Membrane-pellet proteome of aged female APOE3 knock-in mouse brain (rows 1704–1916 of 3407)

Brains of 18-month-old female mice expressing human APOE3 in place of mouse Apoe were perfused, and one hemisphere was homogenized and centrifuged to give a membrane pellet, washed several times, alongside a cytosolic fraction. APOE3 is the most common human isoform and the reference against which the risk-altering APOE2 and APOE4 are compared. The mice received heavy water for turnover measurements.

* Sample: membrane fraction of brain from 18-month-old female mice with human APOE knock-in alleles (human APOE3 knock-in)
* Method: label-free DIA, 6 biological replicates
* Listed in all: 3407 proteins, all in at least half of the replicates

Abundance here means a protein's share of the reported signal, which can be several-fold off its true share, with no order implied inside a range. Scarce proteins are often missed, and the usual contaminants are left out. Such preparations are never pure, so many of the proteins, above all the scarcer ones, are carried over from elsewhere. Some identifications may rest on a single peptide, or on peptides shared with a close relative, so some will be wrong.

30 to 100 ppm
* Abcb1a, ATP-dependent translocase ABCB1 [P21447]: known location: cell membrane and apical cell membrane
* Abcb9, ABC-type oligopeptide transporter ABCB9 [Q9JJ59]: known location: lysosome
* Abhd10, Palmitoyl-protein thioesterase ABHD10, mitochondrial [Q6PE15]: known location: mitochondrion
* Abhd3, Phospholipase ABHD3 [Q91ZH7]: known location: membrane
* Ache, Acetylcholinesterase [P21836]: known location: synapse and secreted
* Adam10, Disintegrin and metalloproteinase domain-containing protein 10 [O35598]: known location: cell membrane and Golgi
* Adcy1, Adenylate cyclase type 1 [O88444]: known location: membrane and cell membrane
* Akap5, A-kinase anchor protein 5 [D3YVF0]: known location: postsynaptic recycling endosome membrane and cell projection
* Akr1b8, Aldose reductase-related protein 2 [P45377]: known location: cytoplasm
* Aldh1a1, Aldehyde dehydrogenase 1A1 [P24549]: known location: cytoplasm and cytosol
* Aldh9a1, 4-trimethylaminobutyraldehyde dehydrogenase [Q9JLJ2]: known location: cytoplasm and cytosol
* Ap1g1, AP-1 complex subunit gamma-1 [P22892]: known location: Golgi and cytoplasmic vesicle
* Arfgef2, Brefeldin A-inhibited guanine nucleotide-exchange protein 2 [A2A5R2]: known location: cytoplasm and membrane
* Arhgap26, Rho GTPase-activating protein 26 [Q6ZQ82]: known location: cell junction and focal adhesion
* Armc1, Armadillo repeat-containing protein 1 [Q9D7A8]: known location: cytoplasm and mitochondrion
* Atl2, Atlastin-2 [Q6PA06]: known location: endoplasmic reticulum
* Atp5if1, ATPase inhibitor, mitochondrial [O35143]: known location: mitochondrion
* Atp9a, Probable phospholipid-transporting ATPase IIA [O70228]: known location: early endosome membrane and recycling endosome membrane
* Atxn10, Ataxin-10 [P28658]: known location: cytoplasm and perinuclear region
* Avl9, Late secretory pathway protein AVL9 homolog [Q80U56]: known location: recycling endosome and membrane
* Banf1, Barrier-to-autointegration factor [O54962]: known location: nucleus and chromosome
* Bpnt1, 3'(2'),5'-bisphosphate nucleotidase 1 [Q9Z0S1]
* Cacng3, Voltage-dependent calcium channel gamma-3 subunit [Q9JJV5]: known location: membrane
* Camk4, Calcium/calmodulin-dependent protein kinase type IV [P08414]: known location: cytoplasm and nucleus
* Capn5, Calpain-5 [O08688]
* Capza1, F-actin-capping protein subunit alpha-1 [P47753]: known location: cytoplasm and cytoskeleton
* Cbr3, Carbonyl reductase [NADPH] 3 [Q8K354]: known location: cytoplasm
* Ccdc136, Coiled-coil domain-containing protein 136 [Q3TVA9]: known location: cytoplasmic vesicle and secretory vesicle
* Ccdc177, Coiled-coil domain-containing protein 177 [Q3UHB8]
* Ccdc88a, Girdin [Q5SNZ0]: known location: cell membrane and cytoplasm
* Ccsap, Centriole, cilia and spindle-associated protein [Q8QZT2]: known location: cytoplasm and cytoskeleton
* Cdk18, Cyclin-dependent kinase 18 [Q04899]
* Chl1, Neural cell adhesion molecule L1-like protein [P70232]: known location: cell membrane and secreted
* Chmp6, Charged multivesicular body protein 6 [P0C0A3]: known location: endomembrane system and endosome membrane
* Cirbp, Cold-inducible RNA-binding protein [P60824]: known location: nucleus and nucleoplasm
* Cit, Citron Rho-interacting kinase [P49025]: known location: cytoplasm
* Ckmt2, Creatine kinase S-type, mitochondrial [Q6P8J7]: known location: mitochondrion
* Cldn11, Claudin-11 [Q60771]: known location: cell junction and tight junction
* Clip2, CAP-Gly domain-containing linker protein 2 [Q9Z0H8]: known location: cytoplasm and cytoskeleton
* Cntfr, Ciliary neurotrophic factor receptor subunit alpha [O88507]: known location: cell membrane
* Cops2, COP9 signalosome complex subunit 2 [P61202]: known location: cytoplasm and nucleus
* Cops4, COP9 signalosome complex subunit 4 [O88544]: known location: cytoplasm and nucleus
* Cplx2, Complexin-2 [P84086]: known location: cytoplasm and cytosol
* Cpne1, Copine-1 [Q8C166]: known location: nucleus and cytoplasm
* Cpne3, Copine-3 [Q8BT60]: known location: nucleus and cytoplasm
* Cpne9, Copine-9 [Q1RLL3]
* Cryzl2, Quinone oxidoreductase-like protein 2 [Q3UNZ8]
* Csnk2b, Casein kinase II subunit beta [P67871]: known location: nucleus
* Ctnnd1, Catenin delta-1 [P30999]: known location: cell junction and adherens junction
* Cyria, CYFIP-related Rac1 interactor A [Q8BHZ0]: known location: membrane
* Dad1, Dolichyl-diphosphooligosaccharide--protein glycosyltransferase subunit DAD1 [P61804]: known location: endoplasmic reticulum
* Dhrs7, Dehydrogenase/reductase SDR family member 7 [Q9CXR1]: known location: endoplasmic reticulum
* Dlgap2, Disks large-associated protein 2 [Q8BJ42]: known location: cell membrane and postsynaptic density
* Dnajb11, DnaJ homolog subfamily B member 11 [Q99KV1]: known location: endoplasmic reticulum
* Dnajb6, DnaJ homolog subfamily B member 6 [O54946]: known location: cytoplasm and perinuclear region
* Dnpep, Aspartyl aminopeptidase [Q9Z2W0]: known location: cytoplasm
* Dock9, Dedicator of cytokinesis protein 9 [Q8BIK4]: known location: endomembrane system
* Dusp3, Dual specificity protein phosphatase 3 [Q9D7X3]: known location: nucleus and cytoplasm
* Dync1i2, Cytoplasmic dynein 1 intermediate chain 2 [O88487]: known location: cytoplasm and cytoskeleton
* Efnb3, Ephrin-B3 [O35393]: known location: membrane
* Eftud2, 116 kDa U5 small nuclear ribonucleoprotein component [O08810]: known location: nucleus
* Eif3a, Eukaryotic translation initiation factor 3 subunit A [P23116]: known location: cytoplasm and cytoskeleton
* Eif4g2, Eukaryotic translation initiation factor 4 gamma 2 [Q62448]
* Elob, Elongin-B [P62869]: known location: nucleus
* Eloc, Elongin-C [P83940]: known location: nucleus
* Emc2, ER membrane protein complex subunit 2 [Q9CRD2]: known location: endoplasmic reticulum
* Endog, Endonuclease G, mitochondrial [O08600]: known location: mitochondrion
* Ephx1, Epoxide hydrolase 1 [Q9D379]: known location: microsome membrane and endoplasmic reticulum
* Epn2, Epsin-2 [Q8CHU3]: known location: cytoplasm
* Ergic3, Endoplasmic reticulum-Golgi intermediate compartment protein 3 [Q9CQE7]: known location: endoplasmic reticulum and Golgi
* Exoc2, Exocyst complex component 2 [Q9D4H1]: known location: midbody and midbody ring
* Exoc4, Exocyst complex component 4 [O35382]: known location: midbody and midbody ring
* Fam241b, Protein FAM241B [Q9D882]: known location: membrane
* Fam98b, Protein FAM98B [Q80VD1]: known location: nucleus and cytoplasm
* Farsb, Phenylalanine--tRNA ligase beta subunit [Q9WUA2]: known location: cytoplasm
* Fn3k, Fructosamine-3-kinase [Q9ER35]
* Gaa, Lysosomal alpha-glucosidase [P70699]: known location: lysosome
* Gatd1, Glutamine amidotransferase-like class 1 domain-containing protein 1 [Q8BFQ8]: known location: secreted and early endosome
* Gcdh, Glutaryl-CoA dehydrogenase, mitochondrial [Q60759]: known location: mitochondrion
* Glipr2, Golgi-associated plant pathogenesis-related protein 1 [Q9CYL5]: known location: Golgi
* Gls2, Glutaminase liver isoform, mitochondrial [Q571F8]: known location: mitochondrion
* Gmps, GMP synthase [glutamine-hydrolyzing] [Q3THK7]: known location: cytoplasm and cytosol
* Gna14, Guanine nucleotide-binding protein subunit alpha-14 [P30677]
* Grb2, Growth factor receptor-bound protein 2 [Q60631]: known location: nucleus and cytoplasm
* Gstz1, Maleylacetoacetate isomerase [Q9WVL0]: known location: cytoplasm
* H1-1, Histone H1.1 [P43275]: known location: nucleus and chromosome
* Hagh, Hydroxyacylglutathione hydrolase, mitochondrial [Q99KB8]: known location: mitochondrion and cytoplasm
* Hip1r, Huntingtin-interacting protein 1-related protein [Q9JKY5]: known location: cytoplasm and perinuclear region
* Hnrnph2, Heterogeneous nuclear ribonucleoprotein H2 [P70333]: known location: nucleus and nucleoplasm
* Ipo7, Importin-7 [Q9EPL8]: known location: cytoplasm and nucleus
* Isoc2a, Isochorismatase domain-containing protein 2A [P85094]: known location: cytoplasm and nucleus
* Ist1, IST1 homolog [Q9CX00]: known location: cytoplasmic vesicle and cytoplasm
* Itgb8, Integrin beta-8 [Q0VBD0]: known location: cell membrane
* Kcnab1, Voltage-gated potassium channel subunit beta-1 [P63143]: known location: cytoplasm and membrane
* Kif1a, Kinesin-like protein KIF1A [P33173]: known location: cytoplasm and cytoskeleton
* L2hgdh, L-2-hydroxyglutarate dehydrogenase, mitochondrial [Q91YP0]: known location: mitochondrion
* Lgi2, Leucine-rich repeat LGI family member 2 [Q8K4Z0]: known location: secreted
* Lrrc8a, Volume-regulated anion channel subunit LRRC8A [Q80WG5]: known location: cell membrane and lysosome
* Madd, MAP kinase-activating death domain protein [Q80U28]: known location: cell membrane and cytoplasm
* Magi2, Membrane-associated guanylate kinase, WW and PDZ domain-containing protein 2 [Q9WVQ1]: known location: cytoplasm and late endosome
* Maip1, m-AAA protease-interacting protein 1, mitochondrial [Q8BHE8]: known location: mitochondrion
* Map2k4, Dual specificity mitogen-activated protein kinase kinase 4 [P47809]: known location: cytoplasm and nucleus
* Marchf5, E3 ubiquitin-protein ligase MARCHF5 [Q3KNM2]: known location: mitochondrion and endoplasmic reticulum
* Mblac2, Acyl-coenzyme A thioesterase MBLAC2 [Q8BL86]: known location: endoplasmic reticulum and cell membrane
* Mcts1, Malignant T-cell-amplified sequence 1 [Q9DB27]: known location: cytoplasm
* Mecr, Enoyl-[acyl-carrier-protein] reductase, mitochondrial [Q9DCS3]: known location: mitochondrion
* Mlec, Malectin [Q6ZQI3]: known location: endoplasmic reticulum
* Mogs, Mannosyl-oligosaccharide glucosidase [Q80UM7]: known location: endoplasmic reticulum
* Mpi, Mannose-6-phosphate isomerase [Q924M7]: known location: cytoplasm
* Mpst, 3-mercaptopyruvate sulfurtransferase [Q99J99]: known location: cytoplasm and mitochondrion
* Mras, Ras-related protein M-Ras [O08989]: known location: cell membrane
* Mrps5, Small ribosomal subunit protein uS5m [Q99N87]: known location: mitochondrion
* Msra, Mitochondrial peptide methionine sulfoxide reductase [Q9D6Y7]: known location: mitochondrion and cytoplasm
* Mtfr1l, Mitochondrial fission regulator 1-like [Q9CWE0]: known location: mitochondrion
* Mtpn, Myotrophin [P62774]: known location: cytoplasm and nucleus
* Ndufaf2, NADH dehydrogenase [ubiquinone] 1 alpha subcomplex assembly factor 2 [Q59J78]: known location: mitochondrion
* Ndufaf3, NADH dehydrogenase [ubiquinone] 1 alpha subcomplex assembly factor 3 [Q9JKL4]: known location: nucleus and mitochondrion
* Ndufaf4, NADH dehydrogenase [ubiquinone] 1 alpha subcomplex assembly factor 4 [Q9D1H6]: known location: mitochondrion and membrane
* Nfs1, Cysteine desulfurase [Q9Z1J3]: known location: mitochondrion
* Nid1, Nidogen-1 [P10493]: known location: secreted and extracellular space
* Nisch, Nischarin [Q80TM9]: known location: cell membrane and cytoplasm
* Ntrk2, BDNF/NT-3 growth factors receptor [P15209]: known location: cell membrane and endosome membrane
* Nudt21, Cleavage and polyadenylation specificity factor subunit 5 [Q9CQF3]: known location: nucleus and cytoplasm
* Omp, Olfactory marker protein [Q64288]: known location: cytoplasm
* Oxsr1, Serine/threonine-protein kinase OSR1 [Q6P9R2]: known location: cytoplasm
* Pacsin2, Protein kinase C and casein kinase substrate in neurons protein 2 [Q9WVE8]: known location: cytoplasm and cytoskeleton
* Pakap, PALM2-AKAP2 fusion protein [O54931]: known location: apical cell membrane
* Pck2, Phosphoenolpyruvate carboxykinase [GTP], mitochondrial [Q8BH04]: known location: mitochondrion
* Pde10a, cAMP and cAMP-inhibited cGMP 3',5'-cyclic phosphodiesterase 10A [Q8CA95]: known location: cytoplasm and cytosol
* Pea15, Astrocytic phosphoprotein PEA-15 [Q62048]: known location: cytoplasm
* Pex14, Peroxisomal membrane protein PEX14 [Q9R0A0]: known location: peroxisome
* Pigs, GPI-anchor transamidase component PIGS [Q6PD26]: known location: endoplasmic reticulum
* Pitpnm3, Membrane-associated phosphatidylinositol transfer protein 3 [Q3UHE1]: known location: endomembrane system
* Pls3, Plastin-3 [Q99K51]: known location: cytoplasm
* Plxna1, Plexin-A1 [P70206]: known location: cell membrane
* Plxnb1, Plexin-B1 [Q8CJH3]: known location: cell membrane
* Plxnb2, Plexin-B2 [B2RXS4]: known location: cell membrane
* Ppfia2, Liprin-alpha-2 [Q8BSS9]: known location: cytoplasm and cell surface
* Ppp1r1b, Protein phosphatase 1 regulatory subunit 1B [Q60829]: known location: cytoplasm
* Ppp2r5b, Serine/threonine-protein phosphatase 2A 56 kDa regulatory subunit beta isoform [Q6PD28]: known location: cytoplasm
* Prickle2, Prickle-like protein 2 [Q80Y24]: known location: nucleus
* Prkaca, cAMP-dependent protein kinase catalytic subunit alpha [P05132]: known location: cytoplasm and cell membrane
* Prmt1, Protein arginine N-methyltransferase 1 [Q9JIF0]: known location: nucleus and nucleoplasm
* Prph, Peripherin [P15331]: known location: cytoplasm and cytoskeleton
* Prxl2b, Prostamide/prostaglandin F synthase [Q9DB60]: known location: cytoplasm and cytosol
* Psma3, Proteasome subunit alpha type-3 [O70435]: known location: cytoplasm and nucleus
* Psmc3, 26S proteasome regulatory subunit 6A [O88685]: known location: cytoplasm and nucleus
* Psmd1, 26S proteasome non-ATPase regulatory subunit 1 [Q3TXS7]
* Psmd12, 26S proteasome non-ATPase regulatory subunit 12 [Q9D8W5]
* Psmd3, 26S proteasome non-ATPase regulatory subunit 3 [P14685]
* Rab39b, Ras-related protein Rab-39B [Q8BHC1]: known location: cell membrane and cytoplasmic vesicle membrane
* Rab4b, Ras-related protein Rab-4B [Q91ZR1]: known location: cell membrane and early endosome membrane
* Raly, RNA-binding protein Raly [Q64012]: known location: nucleus
* Rap1gap, Rap1 GTPase-activating protein 1 [A2ALS5]: known location: Golgi
* Rasgrf2, Ras-specific guanine nucleotide-releasing factor 2 [P70392]: known location: cytoplasm and cell membrane
* Rcn2, Reticulocalbin-2 [Q8BP92]: known location: endoplasmic reticulum
* Relch, RAB11-binding protein RELCH [Q148V7]: known location: recycling endosome and Golgi
* Rftn2, Raftlin-2 [Q8CHX7]: known location: cell membrane
* Rgs17, Regulator of G-protein signaling 17 [Q9QZB0]: known location: membrane and synapse
* Rpl8, Large ribosomal subunit protein uL2 [P62918]: known location: cytoplasm
* Rps21, Small ribosomal subunit protein eS21 [Q9CQR2]: known location: cytoplasm and cytosol
* Rps26, Small ribosomal subunit protein eS26 [P62855]: known location: cytoplasm and cytosol
* RTRAF, RNA transcription, translation and transport factor protein [Q9CQE8]: known location: nucleus and cytoplasm
* Sarnp, SAP domain-containing ribonucleoprotein [Q9D1J3]: known location: nucleus
* Scrn1, Secernin-1 [Q9CZC8]: known location: cytoplasm
* Sdhc, Succinate dehydrogenase cytochrome b560 subunit, mitochondrial [Q9CZB0]: known location: mitochondrion
* Sec61b, Protein transport protein Sec61 subunit beta [Q9CQS8]: known location: endoplasmic reticulum
* Sez6l2, Seizure 6-like protein 2 [Q4V9Z5]: known location: cell membrane and endoplasmic reticulum
* Shisa7, Protein shisa-7 [Q8C3Q5]: known location: postsynaptic density membrane
* Shmt2, Serine hydroxymethyltransferase, mitochondrial [Q9CZN7]: known location: mitochondrion and cytoplasm
* Sik3, Serine/threonine-protein kinase SIK3 [Q6P4S6]: known location: cytoplasm
* Slc16a1, Monocarboxylate transporter 1 [P53986]: known location: cell membrane and basolateral cell membrane
* Slc25a10, Mitochondrial dicarboxylate carrier [Q9QZD8]: known location: mitochondrion
* Slc25a42, Mitochondrial coenzyme A transporter SLC25A42 [Q8R0Y8]: known location: mitochondrion
* Slc4a3, Anion exchange protein 3 [P16283]: known location: cell membrane
* Slc4a8, Electroneutral sodium bicarbonate exchanger 1 [Q8JZR6]: known location: cell membrane and apical cell membrane
* Slc6a5, Sodium- and chloride-dependent glycine transporter 2 [Q761V0]: known location: cell membrane
* Slc7a11, Cystine/glutamate transporter [Q9WTR6]: known location: cell membrane and cell projection
* Slc7a5, Large neutral amino acids transporter small subunit 1 [Q9Z127]: known location: apical cell membrane and cell membrane
* Sparcl1, SPARC-like protein 1 [P70663]: known location: secreted and extracellular space
* Spr, Sepiapterin reductase [Q64105]: known location: cytoplasm
* Sqor, Sulfide:quinone oxidoreductase, mitochondrial [Q9R112]: known location: mitochondrion
* Ssr4, Translocon-associated protein subunit delta [Q62186]: known location: endoplasmic reticulum
* Stx4, Syntaxin-4 [P70452]: known location: cell membrane and cell projection
* Stxbp3, Syntaxin-binding protein 3 [Q60770]: known location: cytoplasm and cytosol
* Syn3, Synapsin-3 [Q8JZP2]: known location: cytoplasmic vesicle and secretory vesicle
* Syne1, Nesprin-1 [Q6ZWR6]: known location: nucleus and cytoplasm
* Tf, Serotransferrin [Q921I1]: known location: secreted
* Tfrc, Transferrin receptor protein 1 [Q62351]: known location: cell membrane and melanosome
* Thrap3, Thyroid hormone receptor-associated protein 3 [Q569Z6]: known location: nucleus and nucleoplasm
* Timm44, Mitochondrial import inner membrane translocase subunit TIM44 [O35857]: known location: mitochondrion
* Tmem205, Transmembrane protein 205 [Q91XE8]: known location: membrane
* Tmem43, Transmembrane protein 43 [Q9DBS1]: known location: endoplasmic reticulum and nucleus
* Top1, DNA topoisomerase 1 [Q04750]: known location: nucleus and nucleolus
* Top2b, DNA topoisomerase 2-beta [Q64511]: known location: nucleus and nucleolus
* Tprg1l, Tumor protein p63-regulated gene 1-like protein [Q9DBS2]: known location: cytoplasmic vesicle and secretory vesicle
* Traf3, TNF receptor-associated factor 3 [Q60803]: known location: cytoplasm and endosome
* Trappc2, Trafficking protein particle complex subunit 2 [Q9CQP2]: known location: cytoplasm and perinuclear region
* Txndc12, Thioredoxin domain-containing protein 12 [Q9CQU0]: known location: endoplasmic reticulum
* Ubqln2, Ubiquilin-2 [Q9QZM0]: known location: cytoplasm and nucleus
* Ubxn6, UBX domain-containing protein 6 [Q99PL6]: known location: cytoplasm and cytosol
* Ugp2, UTP--glucose-1-phosphate uridylyltransferase [Q91ZJ5]: known location: cytoplasm
* Upf1, Regulator of nonsense transcripts 1 [Q9EPU0]: known location: cytoplasm and p-body
* Vat1l, Synaptic vesicle membrane protein VAT-1 homolog-like [Q80TB8]
* Vps16, Vacuolar protein sorting-associated protein 16 homolog [Q920Q4]: known location: late endosome membrane and lysosome
* Vps29, Vacuolar protein sorting-associated protein 29 [Q9QZ88]: known location: cytoplasm and membrane
* Vps52, Vacuolar protein sorting-associated protein 52 homolog [Q8C754]: known location: Golgi and endosome membrane
* Vps53, Vacuolar protein sorting-associated protein 53 homolog [Q8CCB4]: known location: Golgi and endosome membrane
* Wdr11, WD repeat-containing protein 11 [Q8K1X1]: known location: cytoplasm and cytoskeleton
* Wdr13, WD repeat-containing protein 13 [Q91V09]: known location: nucleus
* Wdr48, WD repeat-containing protein 48 [Q8BH57]: known location: nucleus and cytoplasm
* Ykt6, Synaptobrevin homolog YKT6 [Q9CQW1]: known location: cytoplasm and cytosol
* Znf207, BUB3-interacting and GLEBS motif-containing protein ZNF207 [Q9JMD0]: known location: nucleus and chromosome